Proteome of single young adult Caenorhabditis elegans hermaphrodites at adult day 1 (1 to 257 of 2058)

Individual wild-type C. elegans hermaphrodites were picked on the first day of adulthood and each lysed whole for label-free proteomics. At this age the worms have just matured, carry self-sperm and are beginning to produce yolk and lay eggs. Because each sample is one entire animal, the proteins come from all tissues together, including muscle, intestine, cuticle and germline.

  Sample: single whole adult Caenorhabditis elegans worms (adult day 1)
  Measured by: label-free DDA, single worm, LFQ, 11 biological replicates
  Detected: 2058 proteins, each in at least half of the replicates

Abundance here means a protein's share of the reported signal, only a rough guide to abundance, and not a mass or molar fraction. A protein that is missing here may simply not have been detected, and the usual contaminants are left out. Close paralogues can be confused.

| Rank | Gene name | Description | Share (%) | Found in |
| --- | --- | --- | --- | --- |
| 1 | eef-1A.1 | Elongation factor 1-alpha | 2.3 | 11/11 |
| 2 | act-4 | Actin-4 | 1.8 | 11/11 |
| 3 | ahcy-1 | Adenosylhomocysteinase | 1.7 | 11/11 |
| 4 | rplp-0 | Large ribosomal subunit protein uL10 | 0.8 | 11/11 |
| 5 | rps-0 | Small ribosomal subunit protein uS2 | 0.8 | 11/11 |
| 6 | CELE_Y59E9AR.1 | Major sperm protein | 0.75 | 11/11 |
| 7 | rpl-23 | Large ribosomal subunit protein uL14 | 0.65 | 11/11 |
| 8 | rps-10 | S10_plectin domain-containing protein | 0.65 | 11/11 |
| 9 | rpl-14 | 60S ribosomal protein L14 | 0.64 | 11/11 |
| 10 | rps-18 | 40S ribosomal protein S18 | 0.63 | 11/11 |
| 11 | ant-1.1 | ADP/ATP translocase | 0.63 | 11/11 |
| 12 | rpl-5 | Large ribosomal subunit protein uL18 | 0.61 | 11/11 |
| 13 | rpl-28 | Large ribosomal subunit protein eL28 | 0.6 | 11/11 |
| 14 | rps-20 | 40S ribosomal protein S20 | 0.59 | 11/11 |
| 15 | rpl-11.2 | Large ribosomal subunit protein uL5B | 0.58 | 11/11 |
| 16 | rpl-18 | Large ribosomal subunit protein eL18 | 0.57 | 11/11 |
| 17 | rplp-2.1 | Large ribosomal subunit protein P2 | 0.56 | 11/11 |
| 18 | ret-1 | Reticulon-like protein | 0.55 | 11/11 |
| 19 | rpl-12 | Large ribosomal subunit protein uL11 | 0.55 | 11/11 |
| 20 | rpl-4 | Large ribosomal subunit protein uL4 | 0.55 | 11/11 |
| 21 | rplp-1 | Large ribosomal subunit protein P1 | 0.54 | 11/11 |
| 22 | atp-1 | ATP synthase subunit alpha, mitochondrial | 0.52 | 11/11 |
| 23 | mlc-2 | Myosin regulatory light chain 2 | 0.52 | 11/11 |
| 24 | rps-4 | Small ribosomal subunit protein eS4 | 0.52 | 11/11 |
| 25 | ndk-1 | Nucleoside diphosphate kinase | 0.52 | 11/11 |
| 26 | rpl-23A.2 | Large ribosomal subunit protein uL23B | 0.51 | 11/11 |
| 27 | rps-3A | Small ribosomal subunit protein eS1 | 0.5 | 11/11 |
| 28 | rps-5 | Small ribosomal subunit protein uS7 | 0.5 | 11/11 |
| 29 | rpl-8 | Large ribosomal subunit protein uL2 | 0.48 | 11/11 |
| 30 | pyc-1 | Pyruvate carboxylase 1 | 0.48 | 11/11 |
| 31 | CELE_Y37E3.8 | 60S ribosomal protein L27a | 0.48 | 11/11 |
| 32 | rpl-17 | Large ribosomal subunit protein uL22 | 0.48 | 11/11 |
| 33 | ubq-2/ubq-1 | Ubiquitin-ribosomal protein eL40 fusion protein | 0.47 | 11/11 |
| 34 | hsp-1 | Heat shock protein hsp-1 | 0.47 | 11/11 |
| 35 | atp-2 | ATP synthase subunit beta, mitochondrial | 0.46 | 11/11 |
| 36 | rps-12 | Small ribosomal subunit protein eS12 | 0.46 | 11/11 |
| 37 | rpl-36 | Large ribosomal subunit protein eL36 | 0.46 | 11/11 |
| 38 | rpl-32 | 60S ribosomal protein L32 | 0.45 | 11/11 |
| 39 | rpl-35 | Large ribosomal subunit protein uL29 | 0.45 | 11/11 |
| 40 | rpl-7 | Large ribosomal subunit protein uL30 | 0.45 | 11/11 |
| 41 | rpl-10a | Large ribosomal subunit protein uL1 | 0.45 | 11/11 |
| 42 | unc-54 | Myosin-4 | 0.45 | 11/11 |
| 43 | rps-6 | Small ribosomal subunit protein eS6 | 0.44 | 11/11 |
| 44 | rps-3 | Small ribosomal subunit protein uS3 | 0.44 | 11/11 |
| 45 | rps-8 | Small ribosomal subunit protein eS8 | 0.44 | 11/11 |
| 46 | rpl-7A | Large ribosomal subunit protein eL8 | 0.44 | 11/11 |
| 47 | rpl-31 | Large ribosomal subunit protein eL31 | 0.43 | 11/11 |
| 48 | rpl-27 | Large ribosomal subunit protein eL27 | 0.43 | 11/11 |
| 49 | rpl-24 | Large ribosomal subunit protein eL24 | 0.43 | 11/11 |
| 50 | rpl-34 | 60S ribosomal protein L34 | 0.43 | 11/11 |
| 51 | rps-23 | Small ribosomal subunit protein uS12 | 0.43 | 11/11 |
| 52 | rps-14 | Small ribosomal subunit protein uS11 | 0.42 | 11/11 |
| 53 | F46H5.3 | Probable arginine kinase F46H5.3 | 0.42 | 11/11 |
| 54 | eef-2 | Elongation factor 2 | 0.41 | 11/11 |
| 55 | rps-16 | Small ribosomal subunit protein uS9 | 0.4 | 11/11 |
| 56 | rpl-6 | Large ribosomal subunit protein eL6 | 0.4 | 11/11 |
| 57 | rpl-10L | Large ribosomal subunit protein uL16 | 0.4 | 11/11 |
| 58 | rps-25 | Small ribosomal subunit protein eS25 | 0.4 | 11/11 |
| 59 | rps-7 | Small ribosomal subunit protein eS7 | 0.39 | 11/11 |
| 60 | rps-28 | Small ribosomal subunit protein eS28 | 0.39 | 11/11 |
| 61 | rack-1 | Small ribosomal subunit protein RACK1 | 0.38 | 11/11 |
| 62 | rpl-9 | Large ribosomal subunit protein uL6 | 0.37 | 11/11 |
| 63 | rpl-21 | Large ribosomal subunit protein eL21 | 0.37 | 11/11 |
| 64 | rps-11 | 40S ribosomal protein S11 | 0.37 | 11/11 |
| 65 | rpl-3 | Large ribosomal subunit protein uL3 | 0.36 | 11/11 |
| 66 | his-1 | Histone H4 | 0.36 | 11/11 |
| 67 | rps-17 | Small ribosomal subunit protein eS17 | 0.35 | 11/11 |
| 68 | pdi-2 | Protein disulfide-isomerase 2 | 0.35 | 11/11 |
| 69 | rpl-22 | Large ribosomal subunit protein eL22 | 0.35 | 11/11 |
| 70 | rpl-18A | Large ribosomal subunit protein eL20 | 0.34 | 11/11 |
| 71 | rps-2 | Small ribosomal subunit protein uS5 | 0.34 | 11/11 |
| 72 | acdh-1 | Acyl CoA DeHydrogenase | 0.33 | 11/11 |
| 73 | his-11/his-4/his-48/… | Histone H2B 1 | 0.33 | 11/11 |
| 74 | rpl-13 | Large ribosomal subunit protein eL13 | 0.33 | 11/11 |
| 75 | rps-24 | 40S ribosomal protein S24 | 0.33 | 11/11 |
| 76 | vha-12 | V-type proton ATPase subunit B 1 | 0.33 | 11/11 |
| 77 | mdh-2 | Malate dehydrogenase, mitochondrial | 0.32 | 11/11 |
| 78 | rps-15 | Small ribosomal subunit protein uS19 | 0.31 | 11/11 |
| 79 | gdh-1 | Glutamate dehydrogenase | 0.31 | 11/11 |
| 80 | rps-21 | Small ribosomal subunit protein eS21 | 0.31 | 11/11 |
| 81 | rpl-38 | Large ribosomal subunit protein eL38 | 0.31 | 11/11 |
| 82 | rps-13 | Small ribosomal subunit protein uS15 | 0.31 | 11/11 |
| 83 | rps-26 | Small ribosomal subunit protein eS26 | 0.3 | 11/11 |
| 84 | rpl-19 | Large ribosomal subunit protein eL19 | 0.3 | 11/11 |
| 85 | rps-9 | Small ribosomal subunit protein uS4 | 0.3 | 11/11 |
| 86 | gpd-2 | Glyceraldehyde-3-phosphate dehydrogenase 2 | 0.3 | 11/11 |
| 87 | vit-4 | Vitellogenin-4 | 0.29 | 11/11 |
| 88 | rpl-13A | Large ribosomal subunit protein uL13 | 0.29 | 11/11 |
| 89 | mlc-3 | Myosin, essential light chain | 0.29 | 11/11 |
| 90 | unc-15 | Paramyosin | 0.29 | 11/11 |
| 91 | rps-19 | Small ribosomal subunit protein eS19 | 0.28 | 11/11 |
| 92 | lev-11 | Tropomyosin isoforms a/b/d/f | 0.28 | 11/11 |
| 93 | htz-1 | Histone H2A.V | 0.28 | 11/11 |
| 94 | vit-2 | Vitellogenin-2 | 0.27 | 11/11 |
| 95 | vit-6 | Vitellogenin-6 | 0.27 | 11/11 |
| 96 | cox-6b | Cytochrome OXidase assembly protein | 0.27 | 11/11 |
| 97 | rpl-37A | Large ribosomal subunit protein eL43 | 0.27 | 11/11 |
| 98 | rpl-35A | Large ribosomal subunit protein eL33 | 0.27 | 11/11 |
| 99 | hsp-90 | Heat shock protein 90 | 0.26 | 11/11 |
| 100 | rla-2 | 60S acidic ribosomal protein P2 | 0.26 | 11/11 |
| 101 | hsp-60 | Chaperonin homolog Hsp-60, mitochondrial | 0.26 | 11/11 |
| 102 | eef-1G | Probable elongation factor 1-gamma | 0.26 | 11/11 |
| 103 | rps-27 | Small ribosomal subunit protein eS27 | 0.26 | 11/11 |
| 104 | myo-5 | MYOsin heavy chain structural genes | 0.24 | 11/11 |
| 105 | rpl-15 | Large ribosomal subunit protein eL15 | 0.24 | 11/11 |
| 106 | rps-29 | 40S ribosomal protein S29 | 0.23 | 11/11 |
| 107 | rpl-30 | 60S ribosomal protein L30 | 0.23 | 11/11 |
| 108 | tct-1 | Translationally-controlled tumor protein homolog | 0.23 | 11/11 |
| 109 | nra-4 | Nicotinic receptor-associated protein 4 | 0.22 | 11/11 |
| 110 | tba-2 | Tubulin alpha-2 chain | 0.22 | 11/11 |
| 111 | rps-22 | Ribosomal Protein, Small subunit | 0.22 | 11/11 |
| 112 | nlp-77 | DUF148 domain-containing protein | 0.22 | 11/11 |
| 113 | sams-1 | Probable S-adenosylmethionine synthase 1 | 0.21 | 11/11 |
| 114 | icd-2 | Nascent polypeptide-associated complex subunit alpha | 0.21 | 11/11 |
| 115 | dct-16 | DAF-16/FOXO Controlled, germline Tumor affecting | 0.21 | 11/11 |
| 116 | idh-1 | Isocitrate dehydrogenase | 0.2 | 11/11 |
| 117 | cts-1 | Probable citrate synthase, mitochondrial | 0.2 | 11/11 |
| 118 | act-5 | Actin | 0.2 | 11/11 |
| 119 | atp-5 | ATP synthase subunit d, mitochondrial | 0.2 | 11/11 |
| 120 | CELE_Y69A2AR.18 | F-ATPase gamma subunit | 0.2 | 11/11 |
| 121 | lec-1 | 32 kDa beta-galactoside-binding lectin | 0.2 | 11/11 |
| 122 | atn-1 | Alpha-actinin, sarcomeric | 0.2 | 11/11 |
| 123 | lbp-6 | Fatty acid-binding protein homolog 6 | 0.19 | 11/11 |
| 124 | vig-1 | HABP4_PAI-RBP1 domain-containing protein | 0.19 | 11/11 |
| 125 | prdx-2 | Peroxiredoxin prdx-2 | 0.19 | 11/11 |
| 126 | cyn-7 | Peptidyl-prolyl cis-trans isomerase 7 | 0.19 | 11/11 |
| 127 | eef-1B.2 | Probable elongation factor 1-beta/1-delta 2 | 0.19 | 11/11 |
| 128 | rbm-3.2 | RRM domain-containing protein | 0.18 | 11/11 |
| 129 | vdac-1 | Probable voltage-dependent anion-selective channel | 0.18 | 11/11 |
| 130 | rpl-26 | Large ribosomal subunit protein uL24 | 0.18 | 11/11 |
| 131 | ftt-2 | 14-3-3-like protein 2 | 0.18 | 11/11 |
| 132 | rps-30 | 40S ribosomal protein S30 | 0.18 | 11/11 |
| 133 | cyc-2.1 | Cytochrome c 2.1 | 0.18 | 11/11 |
| 134 | aldo-2 | Fructose-bisphosphate aldolase 2 | 0.18 | 11/11 |
| 135 | CELE_Y22D7AL.10 | 10 kDa chaperonin | 0.18 | 11/11 |
| 136 | rpl-23A.1 | Large ribosomal subunit protein uL23A | 0.17 | 11/11 |
| 137 | cpn-3 | Calponin-homology (CH) domain-containing protein | 0.17 | 11/11 |
| 138 | atp-3 | ATP synthase subunit O, mitochondrial | 0.17 | 11/11 |
| 139 | par-5 | 14-3-3-like protein 1 | 0.17 | 11/11 |
| 140 | F01G4.6 | Phosphate carrier protein, mitochondrial | 0.17 | 11/11 |
| 141 | vha-10 | Probable V-type proton ATPase subunit G | 0.17 | 11/11 |
| 142 | crt-1 | Calreticulin | 0.17 | 11/11 |
| 143 | dim-1 | Disorganized muscle protein 1 | 0.16 | 11/11 |
| 144 | F58F12.1 | ATP synthase subunit delta, mitochondrial | 0.16 | 11/11 |
| 145 | alh-8 | Probable methylmalonate-semialdehyde/malonate-semialdehyde dehydrogenase [acylating], mitochondrial | 0.16 | 11/11 |
| 146 | hsp-3 | Heat shock 70 kDa protein C | 0.16 | 11/11 |
| 147 | fib-1 | rRNA 2'-O-methyltransferase fibrillarin | 0.16 | 11/11 |
| 148 | atp-4 | ATP synthase-coupling factor 6, mitochondrial | 0.15 | 11/11 |
| 149 | exos-1 | Exosome complex component CSL4 homolog | 0.15 | 6/11 |
| 150 | vha-8 | V-type proton ATPase subunit E | 0.15 | 11/11 |
| 151 | adk-1 | Adenosine kinase | 0.15 | 11/11 |
| 152 | far-2 | Fatty-acid and retinol-binding protein 2 | 0.15 | 11/11 |
| 153 | pmt-2 | Phosphoethanolamine N-methyltransferase 2 | 0.15 | 11/11 |
| 154 | asp-1 | Aspartic protease 1 | 0.15 | 11/11 |
| 155 | inf-1 | Eukaryotic initiation factor 4A | 0.15 | 11/11 |
| 156 | icd-1 | Transcription factor BTF3 homolog | 0.15 | 11/11 |
| 157 | eef-1B.1 | Probable elongation factor 1-beta/1-delta 1 | 0.14 | 11/11 |
| 158 | ucr-2.2 | Peptidase_M16 domain-containing protein | 0.14 | 11/11 |
| 159 | vha-13 | V-type proton ATPase catalytic subunit A | 0.14 | 11/11 |
| 160 | enol-1 | Enolase | 0.14 | 11/11 |
| 161 | C28H8.3 | Uncharacterized helicase C28H8.3 | 0.14 | 11/11 |
| 162 | rpl-36A | Large ribosomal subunit protein eL42 | 0.13 | 11/11 |
| 163 | rpoa-1 | DNA-directed RNA polymerase subunit | 0.13 | 9/11 |
| 164 | pab-1 | Polyadenylate-binding protein | 0.13 | 11/11 |
| 165 | snu-13 | Small nuclear ribonucleoprotein associated homolog 13 | 0.13 | 11/11 |
| 166 | C18B2.5 | G domain-containing protein | 0.13 | 11/11 |
| 167 | tkt-1 | Transket_pyr domain-containing protein | 0.13 | 11/11 |
| 168 | ech-6 | Probable enoyl-CoA hydratase, mitochondrial | 0.13 | 11/11 |
| 169 | CELE_W08E12.7 | Peptidase_M24 domain-containing protein | 0.13 | 11/11 |
| 170 | fkb-2 | Peptidylprolyl isomerase | 0.13 | 11/11 |
| 171 | let-805 | Myotactin form B | 0.13 | 11/11 |
| 172 | acbp-1 | Acyl-CoA-binding protein homolog 1 | 0.12 | 11/11 |
| 173 | lec-12 | Galectin | 0.12 | 11/11 |
| 174 | C45B2.1 | Neuropeptide-Like Protein | 0.12 | 10/11 |
| 175 | mel-32 | Serine hydroxymethyltransferase | 0.12 | 11/11 |
| 176 | trap-4 | Signal sequence receptor subunit delta | 0.12 | 11/11 |
| 177 | lec-6 | Galectin | 0.12 | 11/11 |
| 178 | mai-2 | ATPase inhibitor mai-2, mitochondrial | 0.12 | 11/11 |
| 179 | his-74 | Histone H3.3-like type 2 | 0.11 | 11/11 |
| 180 | CELE_Y111B2A.12 | WD_REPEATS_REGION domain-containing protein | 0.11 | 7/11 |
| 181 | mdh-1 | Malate dehydrogenase, cytoplasmic | 0.11 | 11/11 |
| 182 | vit-1 | Vitellogenin-1 | 0.11 | 11/11 |
| 183 | rpl-37.2 | Large ribosomal subunit protein eL37 | 0.11 | 11/11 |
| 184 | pdi-3 | Protein disulfide-isomerase | 0.11 | 11/11 |
| 185 | glrx-3 | Glutaredoxin 3 | 0.11 | 11/11 |
| 186 | sca-1 | Calcium-transporting ATPase | 0.11 | 11/11 |
| 187 | pck-2 | Phosphoenolpyruvate carboxykinase (GTP) | 0.1 | 11/11 |
| 188 | asb-2 | ATP synthase F(0) complex subunit B2, mitochondrial | 0.1 | 11/11 |
| 189 | dct-18 | DAF-16/FOXO Controlled, germline Tumor affecting | 0.1 | 11/11 |
| 190 | unc-87 | Protein unc-87 | 0.1 | 11/11 |
| 191 | ucr-1 | Cytochrome b-c1 complex subunit 1, mitochondrial | 0.1 | 11/11 |
| 192 | far-1 | Fatty-acid and retinol-binding protein 1 | 0.1 | 11/11 |
| 193 | F09B12.3 | Putative phospholipase B-like 2 | 0.1 | 11/11 |
| 194 | mrps-22 | Mitochondrial Ribosomal Protein, Small | 0.1 | 11/11 |
| 195 | cyn-5 | Peptidyl-prolyl cis-trans isomerase 5 | 0.1 | 11/11 |
| 196 | tsn-1 | Staphylococcal nuclease domain-containing protein | 0.1 | 11/11 |
| 197 | msra-1 | Peptide-methionine (S)-S-oxide reductase | 0.1 | 11/11 |
| 198 | tbb-2 | Tubulin beta-2 chain | 0.1 | 11/11 |
| 199 | mup-2 | Troponin T | 0.099 | 11/11 |
| 200 | pdi-1 | Protein disulfide-isomerase 1 | 0.098 | 11/11 |
| 201 | hsp-6 | Heat shock protein hsp-6 | 0.098 | 11/11 |
| 202 | hpo-18 | ATP synthase subunit epsilon, mitochondrial | 0.096 | 11/11 |
| 203 | CELE_D1086.10 | Salivary glue protein Sgs-3-like | 0.096 | 11/11 |
| 204 | unc-27 | Troponin I 2 | 0.096 | 11/11 |
| 205 | lec-2 | Galectin | 0.095 | 11/11 |
| 206 | vgln-1 | ViGiLN homolog | 0.095 | 11/11 |
| 207 | msd-2 | MSP domain-containing protein | 0.094 | 11/11 |
| 208 | CELE_F29B9.11 | Cytochrome c oxidase polypeptide VIIc | 0.094 | 11/11 |
| 209 | nap-1 | Nucleosome Assembly Protein | 0.093 | 11/11 |
| 210 | aco-2 | Probable aconitate hydratase, mitochondrial | 0.093 | 11/11 |
| 211 | mvk-1 | MeValonate Kinase | 0.092 | 11/11 |
| 212 | emb-4 | AAA_12 domain-containing protein | 0.092 | 11/11 |
| 213 | rps-27A | Ubiquitin-like protein 1-ribosomal protein eS31 fusion protein | 0.092 | 11/11 |
| 214 | spc-1 | SPeCtrin | 0.091 | 11/11 |
| 215 | CELE_F44E5.1 | ATP synthase subunit e, mitochondrial | 0.091 | 11/11 |
| 216 | fipr-21 | FIP (Fungus-Induced Protein) Related | 0.091 | 11/11 |
| 217 | clik-1 | CaLponIn-liKe proteins | 0.09 | 11/11 |
| 218 | cgh-1 | ATP-dependent RNA helicase cgh-1 | 0.088 | 11/11 |
| 219 | dlc-1 | Dynein light chain 1, cytoplasmic | 0.088 | 11/11 |
| 220 | lbp-9 | Fatty acid-binding protein homolog 9 | 0.088 | 11/11 |
| 221 | ilys-5 | Lysozyme | 0.088 | 11/11 |
| 222 | ctc-2 | Cytochrome c oxidase subunit 2 | 0.087 | 11/11 |
| 223 | mig-6 | Papilin | 0.087 | 11/11 |
| 224 | cey-2 | CSD domain-containing protein | 0.086 | 11/11 |
| 225 | CELE_Y47G6A.21 | DeHydrogenases, Short chain | 0.086 | 11/11 |
| 226 | vit-5 | Vitellogenin-5 | 0.086 | 11/11 |
| 227 | ril-1 | RNAi-Induced Longevity | 0.086 | 11/11 |
| 228 | F27D4.1 | Probable electron transfer flavoprotein subunit alpha, mitochondrial | 0.086 | 11/11 |
| 229 | CELE_F49E2.2 | SH3 domain-containing protein | 0.086 | 11/11 |
| 230 | col-92 | Col_cuticle_N domain-containing protein | 0.085 | 11/11 |
| 231 | his-3 | Histone H2A | 0.085 | 6/11 |
| 232 | tram-1 | Translocating chain-associated membrane protein | 0.084 | 11/11 |
| 233 | egl-30 | Guanine nucleotide-binding protein subunit alpha | 0.084 | 11/11 |
| 234 | vha-2 | V-type proton ATPase 16 kDa proteolipid subunit c 3 | 0.082 | 9/11 |
| 235 | ttn-1 | Titin homolog | 0.082 | 11/11 |
| 236 | sip-1 | Stress-induced protein 1 | 0.082 | 11/11 |
| 237 | phb-1 | Mitochondrial prohibitin complex protein 1 | 0.08 | 11/11 |
| 238 | dhs-28 | SCP2 domain-containing protein | 0.08 | 11/11 |
| 239 | ola-1 | Obg-like ATPase 1 | 0.08 | 11/11 |
| 240 | nol-56 | Nucleolar protein 56 | 0.08 | 11/11 |
| 241 | acs-5 | Arachidonate--CoA ligase | 0.08 | 11/11 |
| 242 | ifb-2 | Intermediate filament protein ifb-2 | 0.079 | 11/11 |
| 243 | myo-1 | Myosin-1 | 0.079 | 11/11 |
| 244 | CELE_W10C8.5 | Arginine kinase | 0.079 | 11/11 |
| 245 | pfn-1 | Profilin-1 | 0.077 | 11/11 |
| 246 | dhc-1 | Dynein heavy chain, cytoplasmic | 0.077 | 11/11 |
| 247 | iff-2 | Eukaryotic translation initiation factor 5A-2 | 0.076 | 10/11 |
| 248 | tnt-2 | TropoNin T | 0.076 | 11/11 |
| 249 | phb-2 | Mitochondrial prohibitin complex protein 2 | 0.075 | 11/11 |
| 250 | eat-6 | Sodium/potassium-transporting ATPase subunit alpha | 0.075 | 11/11 |
| 251 | asg-2 | Probable ATP synthase subunit g 2, mitochondrial | 0.074 | 11/11 |
| 252 | dli-1 | Dynein light intermediate chain | 0.074 | 11/11 |
| 253 | npa-1 | Nematode Polyprotein Allergen related | 0.073 | 11/11 |
| 254 | vit-3 | Vitellogenin-3 | 0.072 | 11/11 |
| 255 | trap-1 | Signal sequence receptor subunit alpha | 0.072 | 11/11 |
| 256 | smo-1 | Small ubiquitin-related modifier | 0.072 | 11/11 |
| 257 | ssb-1 | Sjogren Syndrome antigen B homolog | 0.071 | 11/11 |

Translation machinery dominates the top of the list: elongation factor 1-alpha ranks first and dozens of ribosomal proteins rank high alongside actin, as expected for a young adult building eggs. Body-wall muscle myosin (unc-54) and a major sperm protein also rank high, reflecting muscle and the hermaphrodite's own sperm. Values are each protein's share of the total measured signal, not absolute amounts.